Title: Metabolites identified in tofu

Tofu, a curd made by coagulating soy milk, was extracted with ethanol and analysed by reversed-phase liquid chromatography with positive-mode tandem mass spectrometry. Compounds were named by matching fragment spectra to reference libraries, so the list is short and far from complete.

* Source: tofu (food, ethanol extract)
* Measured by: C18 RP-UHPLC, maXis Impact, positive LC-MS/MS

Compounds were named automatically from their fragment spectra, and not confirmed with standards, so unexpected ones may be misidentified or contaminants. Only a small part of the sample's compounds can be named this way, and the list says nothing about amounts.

12-Hydroxyjasmonic acid; Glu-Tyr; Soyaspongenol C; Tryptophan; Tyrosine.

12-Hydroxyjasmonic acid is a metabolite of the plant hormone jasmonic acid, consistent with a soybean-derived food.